Title: Protein content of human primary liver spheroids (hepatocytes with non-parenchymal cells), control and MASH conditions combined (1 to 296 of 5935)

Cryopreserved primary human hepatocytes and liver non-parenchymal cells, a mix rich in T cells with some macrophages, NK cells and B cells, were aggregated into 3D spheroids in ultra-low attachment plates. Spheroids modelling metabolic dysfunction-associated steatohepatitis (MASH) came from donors with histologically confirmed disease and were kept in high-insulin medium with palmitic and oleic acid. Control spheroids were kept in low-insulin medium without added fatty acids. This list combines both conditions and describes what the spheroids contain overall.

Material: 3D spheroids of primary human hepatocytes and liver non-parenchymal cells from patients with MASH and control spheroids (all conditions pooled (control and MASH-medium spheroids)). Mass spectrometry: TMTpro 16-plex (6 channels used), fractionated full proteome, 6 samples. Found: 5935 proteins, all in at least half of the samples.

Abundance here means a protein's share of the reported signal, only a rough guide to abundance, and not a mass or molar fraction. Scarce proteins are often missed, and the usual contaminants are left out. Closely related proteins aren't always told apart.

Carbamoyl-phosphate synthase [ammonia], mitochondrial (CPS1): 2.9%; Actin, cytoplasmic 1 (ACTB): 1.2%; Keratin, type I cytoskeletal 18 (KRT18): 1.1%; Keratin, type II cytoskeletal 8 (KRT8): 0.94%; Fibronectin (FN1): 0.85%; Vimentin (VIM): 0.77%; Myosin-9 (MYH9): 0.74%; Superoxide dismutase [Mn], mitochondrial (SOD2): 0.64%; Spectrin alpha chain, non-erythrocytic 1 (SPTAN1): 0.58%; Putative elongation factor 1-alpha-like 3 (EEF1A1P5/EEF1A1): 0.58%; Fructose-bisphosphate aldolase B (ALDOB): 0.57%; Protein disulfide-isomerase (P4HB): 0.56%; Spectrin beta chain, non-erythrocytic 1 (SPTBN1): 0.53%; All-trans-retinol dehydrogenase [NAD(+)] ADH1B (ADH1B): 0.53%; Aldo-keto reductase family 1 member C1 (AKR1C1): 0.53%; Annexin A2 (ANXA2/ANXA2P2): 0.51%; Haptoglobin (HP): 0.49%; Plectin (PLEC): 0.48%; Fibrinogen alpha chain (FGA): 0.48%; Alanine--glyoxylate aminotransferase (AGXT): 0.45%.
ATP synthase F(1) complex subunit alpha, mitochondrial (ATP5F1A): 0.45%; Hydroxymethylglutaryl-CoA synthase, mitochondrial (HMGCS2): 0.44%; Glyceraldehyde-3-phosphate dehydrogenase (GAPDH): 0.43%; Epoxide hydrolase 1 (EPHX1): 0.42%; Prelamin-A/C (LMNA): 0.42%; Neuroblast differentiation-associated protein AHNAK (AHNAK): 0.39%; Fatty acid synthase (FASN): 0.39%; Ribosome-binding protein 1 (RRBP1): 0.37%; 60 kDa heat shock protein, mitochondrial (HSPD1): 0.37%; Pyruvate carboxylase, mitochondrial (PC): 0.35%; Long-chain-fatty-acid--CoA ligase 1 (ACSL1): 0.34%; Aldo-keto reductase family 1 member B10 (AKR1B10): 0.34%; Apolipoprotein B-100 (APOB): 0.33%; Liver carboxylesterase 1 (CES1): 0.33%; Endoplasmin (HSP90B1): 0.33%; Endoplasmic reticulum chaperone BiP (HSPA5): 0.32%; Filamin-B (FLNB): 0.31%; Aldehyde dehydrogenase 1A1 (ALDH1A1): 0.3%; Glycine amidinotransferase, mitochondrial (GATM): 0.3%; ATP synthase F(1) complex subunit beta, mitochondrial (ATP5F1B): 0.3%.
Heat shock cognate 71 kDa protein (HSPA8): 0.29%; Trifunctional enzyme subunit alpha, mitochondrial (HADHA): 0.28%; Calnexin (CANX): 0.28%; Filamin-A (FLNA): 0.27%; Fibrinogen gamma chain (FGG): 0.27%; Alpha-actinin-4 (ACTN4): 0.27%; Annexin A6 (ANXA6): 0.27%; Glutamate dehydrogenase 1, mitochondrial (GLUD1): 0.26%; Delta-1-pyrroline-5-carboxylate dehydrogenase, mitochondrial (ALDH4A1): 0.26%; Thymosin beta-10 (TMSB10): 0.26%; Peroxisomal multifunctional enzyme type 2 (HSD17B4): 0.26%; Alpha-enolase (ENO1): 0.26%; Dolichyl-diphosphooligosaccharide--protein glycosyltransferase subunit 1 (RPN1): 0.26%; Annexin A5 (ANXA5): 0.25%; ADP/ATP translocase 2 (SLC25A5): 0.24%; Peroxisomal bifunctional enzyme (EHHADH): 0.24%; Cytoplasmic dynein 1 heavy chain 1 (DYNC1H1): 0.23%; Stress-70 protein, mitochondrial (HSPA9): 0.22%; Apolipoprotein E (APOE): 0.22%; Fibrinogen beta chain (FGB): 0.22%.
Enoyl-CoA hydratase, mitochondrial (ECHS1): 0.22%; UTP--glucose-1-phosphate uridylyltransferase (UGP2): 0.22%; Histone H2B type 2-E (H2BC21/H2BC3/H2BC17/…): 0.22%; Heat shock protein beta-1 (HSPB1): 0.21%; Moesin (MSN): 0.21%; NAD(P) transhydrogenase, mitochondrial (NNT): 0.21%; Tubulin beta-4B chain (TUBB4B/TUBB4A): 0.21%; Very long-chain specific acyl-CoA dehydrogenase, mitochondrial (ACADVL): 0.21%; Superoxide dismutase [Cu-Zn] (SOD1): 0.21%; Methylmalonate-semialdehyde/malonate-semialdehyde dehydrogenase [acylating], mitochondrial (ALDH6A1): 0.2%; L-lactate dehydrogenase A chain (LDHA): 0.2%; Clusterin (CLU): 0.2%; Talin-1 (TLN1): 0.2%; Calreticulin (CALR): 0.2%; Transketolase (TKT): 0.2%; Acetyl-CoA acetyltransferase, mitochondrial (ACAT1): 0.19%; Protein disulfide-isomerase A3 (PDIA3): 0.19%; Ubiquitin-ribosomal protein eS31 fusion protein (RPS27A/UBB/UBC): 0.19%; Cytosolic 10-formyltetrahydrofolate dehydrogenase (ALDH1L1): 0.19%; Sterol carrier protein 2 (SCP2): 0.19%.
Tubulin alpha-1C chain (TUBA1C): 0.19%; Protein-glutamine gamma-glutamyltransferase 2 (TGM2): 0.19%; Trifunctional enzyme subunit beta, mitochondrial (HADHB): 0.19%; Prosaposin (PSAP): 0.19%; Histone H4 (H4C1): 0.19%; NADPH--cytochrome P450 reductase (POR): 0.19%; 3-ketoacyl-CoA thiolase, mitochondrial (ACAA2): 0.18%; Peroxiredoxin-4 (PRDX4): 0.18%; Peroxiredoxin-1 (PRDX1): 0.18%; C-1-tetrahydrofolate synthase, cytoplasmic (MTHFD1): 0.18%; 4-hydroxyphenylpyruvate dioxygenase (HPD): 0.17%; Aldehyde dehydrogenase, mitochondrial (ALDH2): 0.17%; Albumin (ALB): 0.17%; Isocitrate dehydrogenase [NADP], mitochondrial (IDH2): 0.17%; Apolipoprotein A-I (APOA1): 0.17%; Phosphoglycerate kinase 1 (PGK1): 0.17%; Peroxiredoxin-2 (PRDX2): 0.16%; Cytoskeleton-associated protein 4 (CKAP4): 0.16%; Serine hydroxymethyltransferase, mitochondrial (SHMT2): 0.16%; Protein disulfide-isomerase A4 (PDIA4): 0.16%.
Phosphoenolpyruvate carboxykinase [GTP], mitochondrial (PCK2): 0.16%; Pyruvate kinase PKM (PKM): 0.16%; Cathepsin D (CTSD): 0.16%; Elongation factor Tu, mitochondrial (TUFM): 0.16%; Elongation factor 2 (EEF2): 0.16%; L-xylulose reductase (DCXR): 0.16%; Vinculin (VCL): 0.15%; Elongation factor 1-gamma (EEF1G): 0.15%; Protein ERGIC-53 (LMAN1): 0.15%; 4-aminobutyrate aminotransferase, mitochondrial (ABAT): 0.15%; Peptidyl-prolyl cis-trans isomerase B (PPIB): 0.15%; Complement C3 (C3): 0.15%; Arginase-1 (ARG1): 0.15%; Non-selective voltage-gated ion channel VDAC1 (VDAC1): 0.15%; Cytochrome P450 2E1 (CYP2E1): 0.15%; Fatty acid-binding protein, liver (FABP1): 0.15%; Acyl-CoA-binding protein (DBI): 0.14%; Clathrin heavy chain 1 (CLTC): 0.14%; Electron transfer flavoprotein subunit beta (ETFB): 0.14%; Microsomal triglyceride transfer protein large subunit (MTTP): 0.14%.
Glutathione S-transferase A1 (GSTA1): 0.14%; MICOS complex subunit MIC60 (IMMT): 0.14%; Galectin-1 (LGALS1): 0.14%; Fibrillin-1 (FBN1): 0.14%; Ras GTPase-activating-like protein IQGAP2 (IQGAP2): 0.14%; Acyl-coenzyme A synthetase ACSM2B, mitochondrial (ACSM2B): 0.14%; Heat shock protein HSP 90-beta (HSP90AB1): 0.14%; Hypoxia up-regulated protein 1 (HYOU1): 0.14%; Formimidoyltransferase-cyclodeaminase (FTCD): 0.14%; Desmoplakin (DSP): 0.14%; Glycogen debranching enzyme (AGL): 0.13%; Aspartate aminotransferase, mitochondrial (GOT2): 0.13%; Prolow-density lipoprotein receptor-related protein 1 (LRP1): 0.13%; Histone H3-7 (H3-7): 0.13%; Argininosuccinate synthase (ASS1): 0.13%; Myosin-14 (MYH14): 0.13%; Isocitrate dehydrogenase [NADP] cytoplasmic (IDH1): 0.13%; Catalase (CAT): 0.13%; Transitional endoplasmic reticulum ATPase (VCP): 0.13%; Myosin-10 (MYH10): 0.13%.
Sulfide:quinone oxidoreductase, mitochondrial (SQOR): 0.12%; Amine oxidase [flavin-containing] B (MAOB): 0.12%; Vitronectin (VTN): 0.12%; Leucine-rich PPR motif-containing protein, mitochondrial (LRPPRC): 0.12%; Glutathione S-transferase omega-1 (GSTO1): 0.12%; Annexin A4 (ANXA4): 0.12%; Serotransferrin (TF): 0.12%; Nucleoside diphosphate kinase B (NME2/NME2P1): 0.12%; 2,4-dienoyl-CoA reductase [(3E)-enoyl-CoA-producing], mitochondrial (DECR1): 0.12%; Glucose-6-phosphate isomerase (GPI): 0.12%; Collagen alpha-3(VI) chain (COL6A3): 0.12%; Non-selective voltage-gated ion channel VDAC2 (VDAC2): 0.12%; Large ribosomal subunit protein uL5 (RPL11): 0.11%; Betaine--homocysteine S-methyltransferase 1 (BHMT): 0.11%; Amine oxidase [flavin-containing] A (MAOA): 0.11%; Medium-chain specific acyl-CoA dehydrogenase, mitochondrial (ACADM): 0.11%; Histone H3.3 (H3-3A): 0.11%; Neutral alpha-glucosidase AB (GANAB): 0.11%; All-trans-retinol dehydrogenase [NAD(+)] ADH4 (ADH4): 0.11%; Methylmalonyl-CoA mutase, mitochondrial (MMUT): 0.11%.
Heat shock 70 kDa protein 1B (HSPA1B/HSPA1A): 0.11%; Fructose-bisphosphate aldolase A (ALDOA): 0.11%; Prostaglandin reductase 1 (PTGR1): 0.11%; Argininosuccinate lyase (ASL): 0.11%; Microsomal glutathione S-transferase 1 (MGST1): 0.11%; Coatomer subunit alpha (COPA): 0.11%; B-cell receptor-associated protein 31 (BCAP31): 0.11%; Heterogeneous nuclear ribonucleoprotein M (HNRNPM): 0.11%; Thiosulfate sulfurtransferase (TST): 0.11%; Cytochrome b-c1 complex subunit 1, mitochondrial (UQCRC1): 0.11%; Protein S100-A6 (S100A6): 0.11%; Aconitate hydratase, mitochondrial (ACO2): 0.11%; Nucleolin (NCL): 0.11%; Succinate-semialdehyde dehydrogenase, mitochondrial (ALDH5A1): 0.11%; Nicotinamide N-methyltransferase (NNMT): 0.1%; Nicotinamide phosphoribosyltransferase (NAMPT): 0.1%; Succinate--CoA ligase [GDP-forming] subunit beta, mitochondrial (SUCLG2): 0.1%; Phosphatidylethanolamine-binding protein 1 (PEBP1): 0.1%; Electron transfer flavoprotein subunit alpha, mitochondrial (ETFA): 0.1%; Serum amyloid P-component (APCS): 0.1%.
Adenylyl cyclase-associated protein 1 (CAP1): 0.1%; Apoptosis-inducing factor 1, mitochondrial (AIFM1): 0.1%; Short/branched chain specific acyl-CoA dehydrogenase, mitochondrial (ACADSB): 0.1%; Basement membrane-specific heparan sulfate proteoglycan core protein (HSPG2): 0.099%; Prohibitin-2 (PHB2): 0.099%; T-complex protein 1 subunit gamma (CCT3): 0.099%; Phosphoglucomutase-1 (PGM1): 0.098%; Adipocyte plasma membrane-associated protein (APMAP): 0.098%; Malate dehydrogenase, mitochondrial (MDH2): 0.098%; Histone H1.2 (H1-2): 0.098%; Sarcosine dehydrogenase, mitochondrial (SARDH): 0.098%; UDP-glucuronosyltransferase 2B15 (UGT2B15): 0.097%; Serine hydroxymethyltransferase, cytosolic (SHMT1): 0.097%; DNA-dependent protein kinase catalytic subunit (PRKDC): 0.096%; Ornithine transcarbamylase, mitochondrial (OTC): 0.096%; Electrogenic aspartate/glutamate antiporter SLC25A13, mitochondrial (SLC25A13): 0.096%; Heat shock protein HSP 90-alpha (HSP90AA1): 0.096%; Eukaryotic initiation factor 4A-I (EIF4A1): 0.096%; Large ribosomal subunit protein eL6 (RPL6): 0.096%; Small ribosomal subunit protein uS3 (RPS3): 0.095%.
Mitochondrial carrier homolog 2 (MTCH2): 0.095%; GTP:AMP phosphotransferase AK3, mitochondrial (AK3): 0.095%; Small ribosomal subunit protein RACK1 (RACK1): 0.094%; Adenosylhomocysteinase (AHCY): 0.094%; Thioredoxin (TXN): 0.093%; T-complex protein 1 subunit theta (CCT8): 0.093%; Electron transfer flavoprotein-ubiquinone oxidoreductase, mitochondrial (ETFDH): 0.093%; Collagen alpha-1(I) chain (COL1A1): 0.092%; Solute carrier family 25 member 3 (SLC25A3): 0.092%; Small ribosomal subunit protein uS4 (RPS9): 0.092%; Ubiquitin-like modifier-activating enzyme 1 (UBA1): 0.092%; Glutamine--fructose-6-phosphate aminotransferase [isomerizing] 1 (GFPT1): 0.091%; 4-trimethylaminobutyraldehyde dehydrogenase (ALDH9A1): 0.091%; Major vault protein (MVP): 0.091%; Retinol dehydrogenase 16 (RDH16): 0.09%; Fumarate hydratase, mitochondrial (FH): 0.09%; Peptidyl-prolyl cis-trans isomerase A (PPIA): 0.09%; Peroxiredoxin-6 (PRDX6): 0.09%; 3-hydroxyacyl-CoA dehydrogenase type-2 (HSD17B10): 0.09%; 7-alpha-hydroxycholest-4-en-3-one 12-alpha-hydroxylase (CYP8B1): 0.089%.
Heterogeneous nuclear ribonucleoproteins A2/B1 (HNRNPA2B1): 0.089%; Hexokinase HKDC1 (HKDC1): 0.088%; Cofilin-1 (CFL1): 0.088%; Cytosol aminopeptidase (LAP3): 0.088%; Glutathione S-transferase kappa 1 (GSTK1): 0.088%; Vigilin (HDLBP): 0.087%; Aminoacylase-1 (ACY1): 0.087%; Fructose-1,6-bisphosphatase 1 (FBP1): 0.087%; Bile acid-CoA:amino acid N-acyltransferase (BAAT): 0.087%; Programmed cell death 6-interacting protein (PDCD6IP): 0.087%; Glyoxylate reductase/hydroxypyruvate reductase (GRHPR): 0.086%; Hydroxyacyl-coenzyme A dehydrogenase, mitochondrial (HADH): 0.086%; Small ribosomal subunit protein uS5 (RPS2): 0.086%; Caldesmon (CALD1): 0.086%; Triokinase/FMN cyclase (TKFC): 0.086%; Small ribosomal subunit protein eS1 (RPS3A): 0.086%; Microtubule-associated protein 4 (MAP4): 0.085%; Alpha-actinin-1 (ACTN1): 0.085%; NADH-cytochrome b5 reductase 3 (CYB5R3): 0.084%; Small ribosomal subunit protein uS9 (RPS16): 0.084%.
Enoyl-CoA delta isomerase 2 (ECI2): 0.084%; Plasminogen (PLG): 0.083%; Carnitine O-acetyltransferase (CRAT): 0.083%; Small ribosomal subunit protein eS7 (RPS7): 0.083%; Aldehyde oxidase (AOX1): 0.083%; Aminopeptidase N (ANPEP): 0.083%; 2-Hydroxyacid oxidase 1 (HAO1): 0.083%; UDP-glucose 6-dehydrogenase (UGDH): 0.082%; Ribonuclease inhibitor (RNH1): 0.082%; Alcohol dehydrogenase class-3 (ADH5): 0.081%; Perilipin-2 (PLIN2): 0.081%; Staphylococcal nuclease domain-containing protein 1 (SND1): 0.081%; Sodium/potassium-transporting ATPase subunit alpha-1 (ATP1A1): 0.081%; ATP synthase F(1) complex subunit gamma, mitochondrial (ATP5F1C): 0.08%; Aldo-keto reductase family 1 member A1 (AKR1A1): 0.08%; Acyl-coenzyme A thioesterase 1 (ACOT1/ACOT2): 0.08%; Phenylalanine-4-hydroxylase (PAH): 0.079%; Dihydropyrimidinase-related protein 2 (DPYSL2): 0.079%; 3-hydroxyisobutyryl-CoA hydrolase, mitochondrial (HIBCH): 0.079%; Cytochrome b-c1 complex subunit 2, mitochondrial (UQCRC2): 0.079%.
Stalled ribosome sensor GCN1 (GCN1): 0.078%; Kinectin (KTN1): 0.078%; Alpha-1-antitrypsin (SERPINA1): 0.077%; Large ribosomal subunit protein uL2 (RPL8): 0.077%; Complement C4-B (C4B): 0.077%; Sarcoplasmic/endoplasmic reticulum calcium ATPase 2 (ATP2A2): 0.076%; Unconventional myosin-Ib (MYO1B): 0.075%; 14-3-3 protein epsilon (YWHAE): 0.075%; Microtubule-actin cross-linking factor 1, isoforms 1/2/3/4/5 (MACF1): 0.075%; 10 kDa heat shock protein, mitochondrial (HSPE1): 0.075%; Translocon-associated protein subunit gamma (SSR3): 0.074%; Malate dehydrogenase, cytoplasmic (MDH1): 0.074%; Large ribosomal subunit protein eL34 (RPL34): 0.073%; T-complex protein 1 subunit alpha (TCP1): 0.073%; Glycogen phosphorylase, liver form (PYGL): 0.073%; Propionyl-CoA carboxylase alpha chain, mitochondrial (PCCA): 0.073%; T-complex protein 1 subunit epsilon (CCT5): 0.073%; Dihydrolipoyllysine-residue succinyltransferase component of 2-oxoglutarate dehydrogenase complex, mitochondrial (DLST): 0.072%; Heterogeneous nuclear ribonucleoprotein K (HNRNPK): 0.072%; Dolichyl-diphosphooligosaccharide--protein glycosyltransferase subunit STT3B (STT3B): 0.072%.
Eukaryotic translation initiation factor 4 gamma 1 (EIF4G1): 0.072%; Succinate dehydrogenase [ubiquinone] flavoprotein subunit, mitochondrial (SDHA): 0.071%; GDH/6PGL endoplasmic bifunctional protein (H6PD): 0.071%; Dolichyl-diphosphooligosaccharide--protein glycosyltransferase subunit STT3A (STT3A): 0.07%; Triosephosphate isomerase (TPI1): 0.07%; General vesicular transport factor p115 (USO1): 0.07%; Thioredoxin-dependent peroxide reductase, mitochondrial (PRDX3): 0.07%; T-complex protein 1 subunit zeta (CCT6A): 0.07%; Cocaine esterase (CES2): 0.07%; S-adenosylmethionine synthase isoform type-1 (MAT1A): 0.07%; Flavin-containing monooxygenase 3 (FMO3): 0.069%; Long-chain-fatty-acid--CoA ligase 5 (ACSL5): 0.069%; Small ribosomal subunit protein eS4, X isoform (RPS4X/RPS4Y2/RPS4Y1): 0.069%; Ral GTPase-activating protein subunit alpha-1 (RALGAPA1): 0.069%; Hydroxymethylglutaryl-CoA synthase, cytoplasmic (HMGCS1): 0.069%; Myosin light polypeptide 6 (MYL6): 0.068%.

The mitochondrial urea-cycle enzyme carbamoyl-phosphate synthase 1 heads the list. The hepatocyte keratins KRT8 and KRT18 and liver enzymes such as aldolase B, AGXT, ADH1B and CES1 rank near the top. Plasma proteins that hepatocytes make and secrete (haptoglobin, fibrinogen chains, apolipoprotein B-100) are also prominent, while vimentin points to the non-parenchymal cells and to some remodelling of the cells in culture. Values are each protein's share of the total protein signal, not absolute amounts.